**Mus musculus MCG16714, isoform CRA_d (Wbscr22)**

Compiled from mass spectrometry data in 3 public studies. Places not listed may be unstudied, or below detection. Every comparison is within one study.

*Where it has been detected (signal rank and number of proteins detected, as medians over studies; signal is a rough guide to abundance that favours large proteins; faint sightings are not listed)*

N9 microglia | no. 2000 of 6300 (1 study)
MH22a cells | no. 2800 of 6300 (1 study)
NSC-34 cells | no. 3100 of 6300 (1 study)
ML-1 cells | no. 4200 of 7000 (1 study)

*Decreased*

mouse MH22a hepatoma cells; tirapazamine-resistant subline (kept in 5 µM tirapazamine) vs parental line: 1.6-fold (n=3)